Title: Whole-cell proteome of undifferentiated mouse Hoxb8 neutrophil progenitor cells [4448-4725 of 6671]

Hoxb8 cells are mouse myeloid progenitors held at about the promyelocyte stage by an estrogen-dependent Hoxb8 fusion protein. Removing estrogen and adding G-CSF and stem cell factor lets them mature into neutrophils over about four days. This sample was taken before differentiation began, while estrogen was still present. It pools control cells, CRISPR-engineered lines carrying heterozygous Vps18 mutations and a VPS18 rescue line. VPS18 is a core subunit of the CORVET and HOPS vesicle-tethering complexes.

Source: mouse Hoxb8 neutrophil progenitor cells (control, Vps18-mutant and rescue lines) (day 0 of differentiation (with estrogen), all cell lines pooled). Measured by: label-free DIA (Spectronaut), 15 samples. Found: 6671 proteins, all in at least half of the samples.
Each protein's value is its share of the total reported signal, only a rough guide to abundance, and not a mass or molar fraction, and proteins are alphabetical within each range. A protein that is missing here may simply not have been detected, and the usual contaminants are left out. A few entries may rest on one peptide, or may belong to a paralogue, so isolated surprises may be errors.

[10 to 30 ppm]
AP2-associated protein kinase 1 (Aak1) [Q3UHJ0]; ATP-binding cassette sub-family D member 3 (Abcd3) [P55096]; BRISC complex subunit Abraxas 2 (Abraxas2) [Q3TCJ1]; Ankyrin repeat- and BTB/POZ domain-containing protein 3 (Abtb3) [Q6GQW0]; Adrenocortical dysplasia protein (Acd) [Q5EE38]; Peroxisomal acyl-coenzyme A oxidase 3 (Acox3) [Q9EPL9]; Actin-related protein 6 (Actr6) [A0A0R4J009]; AarF domain-containing protein kinase 1 (Adck1) [Q9D0L4]; Arf-GAP with GTPase, ANK repeat and PH domain-containing protein 3 (Agap3) [Q8VHH5]; Adenylate kinase isoenzyme 1 (Ak1) [Q9R0Y5]; 5-aminolevulinate synthase, non-specific, mitochondrial (Alas1) [Q8VC19]; Angiopoietin-1 (Angpt1) [O08538]; Ankyrin repeat and MYND domain-containing protein 2 (Ankmy2) [Q3TPE9]; Ankyrin repeat domain-containing protein 46 (Ankrd46) [Q8BTZ5]; tRNA endonuclease ANKZF1 (Ankzf1) [Q80UU1]; Rho GTPase-activating protein 6 (Arhgap6) [O54834]; Rho guanine nucleotide exchange factor 18 (Arhgef18) [Q6P9R4]; Sarcoplasmic/endoplasmic reticulum calcium ATPase regulator ARLN (Arln) [Q99M08]; Actin-related protein 2/3 complex subunit 1A (Arpc1a) [Q9R0Q6]; Asnsd1 upstream reading frame (Asdurf) [A0A494BB10]; Cyclic AMP-dependent transcription factor ATF-2 (Atf2) [P16951]; Sodium/potassium-transporting ATPase subunit beta-1 (Atp1b1) [P14094]; Branched-chain alpha-ketoacid dehydrogenase kinase (Bckdk) [O55028]; Mitochondrial chaperone BCS1 (Bcs1l) [Q9CZP5]; Biogenesis of lysosome-related organelles complex 1 subunit 6 (Bloc1s6) [Q9R0C0]; Golgi-resident adenosine 3',5'-bisphosphate 3'-phosphatase (Bpnt2) [Q80V26]; CDK2-associated and cullin domain-containing protein 1 (Cacul1) [Q8R0X2].
Cullin-associated NEDD8-dissociated protein 2 (Cand2) [Q6ZQ73]; Probable cysteine--tRNA ligase, mitochondrial (Cars2) [Q8BYM8]; 3-oxoacyl-[acyl-carrier-protein] reductase (Cbr4) [Q91VT4]; Coiled-coil domain-containing protein 9 (Ccdc9) [Q8VC31]; C-C motif chemokine 9 (Ccl9) [P51670]; G2/mitotic-specific cyclin-B2 (Ccnb2) [P30276]; Cyclin-L2 (Ccnl2) [Q9JJA7]; CD151 antigen (Cd151) [O35566]; Myeloid cell surface antigen CD33 (Cd33) [Q63994]; CD82 antigen (Cd82) [P40237]; CDAN1-interacting nuclease 1 (Cdin1) [Q3U4G0]; Centromere-associated protein E (Cenpe) [Q6RT24]; Centrosomal protein of 170 kDa (Cep170) [Q6A065]; Cilia- and flagella-associated protein 418 (Cfap418) [Q3UJP5]; Coiled-coil-helix-coiled-coil-helix domain-containing protein 2 (Chchd2) [Q9D1L0]; Choline/ethanolamine kinase (Chkb) [O55229]; Chemokine-like factor (Cklf) [Q9DAS1]; Chloride channel CLIC-like protein 1 (Clcc1) [Q99LI2]; Lipid scramblase CLPTM1L (Clptm1l) [Q8BXA5]; UMP-CMP kinase 2, mitochondrial (Cmpk2) [Q3U5Q7]; 2',3'-cyclic-nucleotide 3'-phosphodiesterase (Cnp) [P16330]; Conserved oligomeric Golgi complex subunit 8 (Cog8) [Q9JJA2]; 2-methoxy-6-polyprenyl-1,4-benzoquinol methylase, mitochondrial (Coq5) [Q9CXI0]; NADPH-dependent 3-demethoxyubiquinone 3-hydroxylase, mitochondrial (Coq7) [P97478]; Protoheme IX farnesyltransferase, mitochondrial (Cox10) [Q8CFY5]; DNA-directed RNA polymerase III subunit RPC9 (Crcp) [O35427]; CREB-regulated transcription coactivator 2 (Crtc2) [Q3U182].
Casein kinase I isoform gamma-3 (Csnk1g3) [Q8C4X2]; Cytohesin-1 (Cyth1) [Q9QX11]; Death domain-associated protein 6 (Daxx) [Q3UKR0]; DDB1- and CUL4-associated factor 5 (Dcaf5) [Q80T85]; ATP-dependent RNA helicase DDX50 (Ddx50) [Q99MJ9]; Diacylglycerol O-acyltransferase 1 (Dgat1) [Q9Z2A7]; Polyprenol dehydrogenase (Dhrsx) [Q8VBZ0]; DnaJ homolog subfamily B member 4 (Dnajb4) [Q9D832]; Deoxyribonuclease-1-like 1 (Dnase1l1) [Q9D7J6]; DNA (cytosine-5)-methyltransferase 3B (Dnmt3b) [O88509]; Docking protein 2 (Dok2) [O70469]; Protein DPCD (Dpcd) [Q8BPA8]; Ribonuclease 3 (Drosha) [Q5HZJ0]; Dual specificity protein phosphatase 23 (Dusp23) [Q6NT99]; Protein ecdysoneless homolog (Ecd) [Q9CS74]; ER degradation-enhancing alpha-mannosidase-like protein 3 (Edem3) [Q2HXL6]; Eukaryotic translation initiation factor 2D (Eif2d) [Q61211]; E1A-binding protein p400 (Ep400) [Q8CHI8]; General transcription and DNA repair factor IIH helicase/translocase subunit XPB (Ercc3) [P49135]; Glutamate-rich 1 (Erich1) [E9PY43]; Exocyst complex component 7 (Exoc7) [O35250]; Oxaloacetate tautomerase FAHD1, mitochondrial (Fahd1) [Q8R0F8]; Protein FAM177A1 (Fam177a1) [Q8BR63]; Protein FAM76A (Fam76a) [Q922G2]; Squalene synthase (Fdft1) [P53798]; Protein fem-1 homolog A-like (Fem1al/Fem1c/Fem1aa) [Q8C0T1]; Bis(5'-adenosyl)-triphosphatase (Fhit) [O89106].
Protein FMC1 homolog (Fmc1) [Q9CR13]; Forkhead box protein P4 (Foxp4) [Q9DBY0]; FAD-dependent oxidoreductase domain-containing protein 1 (Foxred1) [Q3TQB2]; Folylpolyglutamate synthase, mitochondrial (Fpgs) [P48760]; Galactocerebrosidase (Galc) [P54818]; Glutamyl-tRNA(Gln) amidotransferase subunit C, mitochondrial (Gatc) [Q8CBY0]; Gem-associated protein 2 (Gemin2) [Q9CQQ4]; Gem-associated protein 7 (Gemin7) [Q9CWY4]; GTPase IMAP family member 5 (Gimap5/Gimap3) [Q8BWF2]; GMP reductase 1 (Gmpr) [Q9DCZ1]; Glucosamine-6-phosphate deaminase 1 (Gnpda1) [O88958]; Golgin subfamily A member 5 (Golga5) [Q9QYE6]; GPALPP motifs-containing protein 1 (Gpalpp1) [Q69ZC8]; G patch domain-containing protein 11 (Gpatch11) [Q3UFS4]; G patch domain-containing protein 8 (Gpatch8) [A2A6A1]; Glypican-1 (Gpc1) [Q9QZF2]; G protein-coupled receptor kinase 6 (Grk6) [O70293]; General transcription factor IIH subunit 4 (Gtf2h4) [O70422]; G2 and S phase-expressed protein 1 (Gtse1) [Q8R080]; Protein deacetylase HDAC6 (Hdac6) [Q9Z2V5]; Helicase-like transcription factor (Hltf) [Q6PCN7]; Huntingtin (Htt) [P42859]; Alpha-L-iduronidase (Idua) [P48441]; Insulin-like growth factor 1 receptor (Igf1r) [Q60751]; Immunity-related GTPase family M protein 3 (Igtp) [Q9DCE9]; Protein Red (Ik) [Q9Z1M8]; Zinc finger protein Helios (Ikzf2) [P81183].
Integrator complex subunit 15 (Ints15) [Q8BGA7]; Immunity-related GTPase family Q protein (Irgq) [Q8VIM9]; Iron-sulfur cluster assembly 2 homolog, mitochondrial (Isca2) [Q9DCB8]; E3 ubiquitin-protein ligase Itchy (Itch) [Q8C863]; Integral membrane protein 2C (Itm2c) [Q91VK4]; Tyrosine-protein kinase JAK3 (Jak3) [Q62137]; BTB/POZ domain-containing protein KCTD5 (Kctd5) [Q8VC57]; Kinesin light chain 4 (Klc4) [Q9DBS5]; N-lysine methyltransferase KMT5A (Kmt5a) [Q2YDW7]; Lysine-rich nucleolar protein 1 (Knop1) [Q9Z2Q2]; Small kinetochore-associated protein (Knstrn) [Q9D9Z1]; KxDL motif-containing protein 1 (Kxd1) [Q80XH1]; Hormone-sensitive lipase (Lipe) [P54310]; Protein LLP homolog (Llph) [Q9D945]; VIP36-like protein (Lman2l) [P59481]; Acyl-CoA:lysophosphatidylglycerol acyltransferase 1 (Lpgat1) [Q91YX5]; Dual specificity mitogen-activated protein kinase kinase 6 (Map2k6) [P70236]; Mitogen-activated protein kinase kinase kinase 2 (Map3k2) [Q61083]; Mitogen-activated protein kinase kinase kinase 3 (Map3k3) [Q61084]; Chromatin modification-related protein MEAF6 (Meaf6) [Q2VPQ9]; Mediator of RNA polymerase II transcription subunit 7 (Med7) [Q9CZB6]; Myocyte-specific enhancer factor 2D (Mef2d) [Q63943]; eEF1A lysine and N-terminal methyltransferase (Mettl13) [Q91YR5]; Protein-L-histidine N-pros-methyltransferase (Mettl9) [Q9EPL4]; Mid1-interacting protein 1 (Mid1ip1) [Q9CQ20]; Allergin-1 (Milr1) [Q3TB92]; Btk-PH-domain binding protein (Mllt1) [Q9ERL0].
Target of rapamycin complex subunit LST8 (Mlst8) [Q9DCJ1]; Motile sperm domain-containing protein 1 (Mospd1) [Q8VEL0]; Mitochondrial inner membrane protein Mpv17 (Mpv17) [P19258]; Large ribosomal subunit protein bL33m (Mrpl33) [Q9CQP0]; Male-specific lethal 1 homolog (Msl1) [Q6PDM1]; 5-formyltetrahydrofolate cyclo-ligase (Mthfs) [Q9D110]; Phosphatidylinositol-3-phosphate phosphatase MTMR1 (Mtmr1) [Q9Z2C4]; Peptide chain release factor 1, mitochondrial (Mtrf1) [Q8K126]; Diphosphomevalonate decarboxylase (Mvd) [Q99JF5]; Transcriptional activator Myb (Myb) [P06876]; Myb-related protein B (Mybl2) [P48972]; N-alpha-acetyltransferase 16, NatA auxiliary subunit (Naa16) [Q9DBB4]; N-alpha-acetyltransferase 30 (Naa30) [Q8CES0]; SOSS complex subunit B1 (Nabp2) [Q8R2Y9]; NAD kinase 2, mitochondrial (Nadk2) [Q8C5H8]; Arylamine N-acetyltransferase 2 (Nat2) [P50295]; Nibrin (Nbn) [Q9R207]; Nuclear receptor coactivator 4 (Ncoa4) [Q5U4H9]; Nuclear receptor coactivator 6 (Ncoa6) [Q5XJV5]; Kinetochore protein NDC80 homolog (Ndc80) [Q9D0F1]; Serine/threonine-protein kinase Nek7 (Nek7) [Q9ES74]; Negative elongation factor D (Nelfcd) [Q922L6]; Nuclear envelope integral membrane protein 1 (Nemp1) [Q6ZQE4]; Nuclear factor 1 C-type (Nfic) [P70255]; Nucleoside diphosphate kinase 3 (Nme3) [Q9WV85]; Nucleolar complex protein 3 homolog (Noc3l) [Q8VI84]; Nuclear receptor-binding factor 2 (Nrbf2) [Q8VCQ3].
Ribosome biogenesis protein NSA2 homolog (Nsa2) [Q9CR47]; Non-structural maintenance of chromosomes element 3 homolog (Nsmce3) [Q9CPR8]; Protein N-terminal asparagine amidohydrolase (Ntan1) [D3YZ99]; Protein N-terminal glutamine amidohydrolase (Ntaq1) [Q80WB5]; Cancer-related nucleoside-triphosphatase homolog (Ntpcr) [Q9CQA9]; Nucleoporin-like protein 2 (Nupl2) [E9QL43]; Nucleoredoxin (Nxn) [P97346]; Oxysterol-binding protein-related protein 9 (Osbpl9) [A2A8Z1]; Oxidoreductase NAD-binding domain-containing protein 1 (Oxnad1) [Q8VE38]; Prolyl 3-hydroxylase 1 (P3h1) [Q3V1T4]; Serine/threonine-protein kinase PAK 4 (Pak4) [Q8BTW9]; Pre-B-cell leukemia transcription factor 2 (Pbx2) [O35984]; Pre-B-cell leukemia transcription factor-interacting protein 1 (Pbxip1) [Q3TVI8]; Pre-mRNA cleavage complex 2 protein Pcf11 (Pcf11) [G3X9Z4]; PDZ domain-containing protein 11 (Pdzd11) [Q9CZG9]; Peroxisome assembly protein 12 (Pex12) [Q8VC48]; Polyhomeotic-like protein 3 (Phc3) [Q8CHP6]; Lysine-specific demethylase PHF2 (Phf2) [Q9WTU0]; PHD finger protein 3 (Phf3) [B2RQG2]; Phosphatidylinositol 4-kinase type 2-beta (Pi4k2b) [Q8CBQ5]; GPI alpha-1,4-mannosyltransferase I, stabilizing subunit (Pigx) [Q99LV7]; Phosphatidylinositol 3-kinase regulatory subunit beta (Pik3r2) [O08908]; 1-phosphatidylinositol 3-phosphate 5-kinase (Pikfyve) [Q9Z1T6]; 1-phosphatidylinositol 4,5-bisphosphate phosphodiesterase gamma-1 (Plcg1) [Q62077]; Arginine/serine-rich protein PNISR (Pnisr) [A2AJT4]; Pogo transposable element with ZNF domain (Pogz) [Q8BZH4]; DNA-directed RNA polymerase III subunit RPC2 (Polr3b) [P59470].
DNA-directed RNA polymerase III subunit RPC6 (Polr3f) [Q921X6]; Proline-rich protein 14 (Prr14) [Q7TPN9]; Exopolyphosphatase PRUNE1 (Prune1) [Q8BIW1]; Uncharacterized protein C9orf85 homolog (Q9CQ90); Sulfhydryl oxidase 2 (Qsox2) [Q3TMX7]; Queuine tRNA-ribosyltransferase accessory subunit 2 (Qtrt2) [B8ZXI1]; Ras-related protein Rab-3D (Rab3d) [P35276]; Rap guanine nucleotide exchange factor (GEF) 6 (Rapgef6) [B2RUJ6]; RAS guanyl-releasing protein 4 (Rasgrp4) [A0A0N4SUQ3]; Putative ribosome-binding factor A, mitochondrial (Rbfa) [Q6P3B9]; RNA-binding protein 12B-B (Rbm12b2) [Q66JV4]; Probable RNA-binding protein 19 (Rbm19) [Q8R3C6]; RCC1-like G exchanging factor-like protein (Rcc1l) [Q9CYF5]; Proto-oncogene c-Rel (Rel) [P15307]; DNA-binding protein REPIN1 (Repin1) [Q5U4E2]; RE1-silencing transcription factor (Rest) [Q8VIG1]; Mitochondrial Rho GTPase 2 (Rhot2) [Q8JZN7]; E3 ubiquitin-protein ligase RNF126 (Rnf126) [Q91YL2]; E3 ubiquitin-protein ligase RNF31 (Rnf31) [Q924T7]; RNA-binding region-containing protein 3 (Rnpc3) [Q3UZ01]; Regulatory-associated protein of mTOR (Rptor) [Q8K4Q0]; Remodeling and spacing factor 1 (Rsf1) [E9PWW9]; NAD(P)H oxidoreductase RTN4IP1, mitochondrial (Rtn4ip1) [Q924D0]; Protein S100-A4 (S100a4) [P07091]; 45 kDa calcium-binding protein (Sdf4) [Q61112]; Succinate dehydrogenase assembly factor 1, mitochondrial (Sdhaf1) [Q3U276]; Protein SEC13 homolog (Sec13) [Q9D1M0].
Pigment epithelium-derived factor (Serpinf1) [P97298]; Sideroflexin-2 (Sfxn2) [Q925N2]; NAD-dependent protein deacetylase sirtuin-1 (Sirt1) [Q923E4]; NAD-dependent protein deacylase sirtuin-5, mitochondrial (Sirt5) [Q8K2C6]; S-phase kinase-associated protein 2 (Skp2) [Q9Z0Z3]; Solute carrier family 15 member 4 (Slc15a4) [Q91W98]; Solute carrier family 25 member 45 (Slc25a45) [Q8CFJ7]; Solute carrier family 2, facilitated glucose transporter member 6 (Slc2a6) [Q3UDF0]; Solute carrier organic anion transporter family member 3A1 (Slco3a1) [Q8R3L5]; Small acidic protein (Smap) [Q9R0P4]; Stromal membrane-associated protein 2 (Smap2) [Q7TN29]; Sorting nexin-30 (Snx30) [Q8CE50]; Transcription factor Sp3 (Sp3) [O70494]; Osteopontin (Spp1) [P10923]; SPRY domain-containing 3 (Spryd3) [E9Q9B3]; Serum response factor-binding protein 1 (Srfbp1) [Q9CZ91]; Signal transducing adapter molecule 2 (Stam2) [O88811]; STAM-binding protein (Stambp) [Q9CQ26]; StAR-related lipid transfer protein 7, mitochondrial (Stard7) [Q8R1R3]; STING ER exit protein (Steep1) [Q8VDP2]; Syntaxin-6 (Stx6) [Q9JKK1]; Small VCP/p97-interacting protein (Svip) [Q3UZP4]; Serine/threonine-protein kinase TAO1 (Taok1) [Q5F2E8]; RISC-loading complex subunit TARBP2 (Tarbp2) [P97473]; Ribosome quality control complex subunit TCF25 (Tcf25) [Q8R3L2]; Transcription factor E2-alpha (Tcf3) [A0A0R4J011]; Tudor and KH domain-containing protein (Tdrkh) [Q80VL1].
Telomeric repeat-binding factor 2 (Terf2) [O35144]; Transketolase-like protein 1 (Tktl1) [Q99MX0]; Mitochondrial import receptor subunit TOM6 homolog (Tomm6) [Q9CQN3]; Tripartite motif-containing protein 14 (Trim14) [Q8BVW3]; tRNA methyltransferase 10 homolog C (Trmt10c) [Q3UFY8]; tRNA (guanine(27)-N(2))-dimethyltransferase (Trmt1l) [A2RSY6]; Zinc finger transcription factor Trps1 (Trps1) [Q925H1]; Tetraspanin-3 (Tspan3) [Q9QY33]; Tetratricopeptide repeat protein 39C (Ttc39c) [Q8VE09]; Splicing factor U2AF 26 kDa subunit (U2af1l4) [Q8BGJ9]; Ubiquitin-conjugating enzyme E2 variant 3 (Uevld) [Q3U1V6]; Uracil phosphoribosyltransferase homolog (Uprt) [B1AVZ0]; Cytochrome b-c1 complex subunit 10 (Uqcr11) [Q9CPX8]; Nucleolar pre-ribosomal-associated protein 1 (Urb1) [Q571H0]; Ubiquitin carboxyl-terminal hydrolase 1 (Usp1) [Q8BJQ2]; Ubiquitin carboxyl-terminal hydrolase 25 (Usp25) [P57080]; Ubiquitin carboxyl-terminal hydrolase 3 (Usp3) [Q91W36]; Ubiquitin carboxyl-terminal hydrolase 38 (Usp38) [Q8BW70]; rRNA-processing protein UTP23 homolog (Utp23) [Q9CX11]; Something about silencing protein 10 (Utp3) [Q9JI13]; Vesicle-associated membrane protein 4 (Vamp4) [O70480]; Protein virilizer homolog (Virma) [A2AIV2]; Vacuolar protein sorting-associated protein 18 homolog (Vps18) [Q8R307]; Vacuolar protein sorting-associated protein 26C (Vps26c) [O35075]; Vam6/Vps39-like protein (Vps39) [Q8R5L3]; WASH complex subunit 4 (Washc4) [Q3UMB9]; WD repeat and FYVE domain-containing protein 1 (Wdfy1) [E9Q4P1].
WD repeat-containing protein 37 (Wdr37) [Q8CBE3]; Protein YIPF3 (Yipf3) [Q3UDR8]; YTH domain-containing protein 1 (Ythdc1) [E9Q5K9]; mRNA decay activator protein ZFP36L2 (Zfp36l2) [P23949]; Zinc finger CCCH-type with G patch domain-containing protein (Zgpat) [Q8VDM1]; NFX1-type zinc finger-containing protein 1 (Znfx1) [Q8R151]; Zinc finger Ran-binding domain-containing protein 2 (Zranb2) [Q9R020]; Zinc finger ZZ-type and EF-hand domain-containing protein 1 (Zzef1) [A0A140LJ04].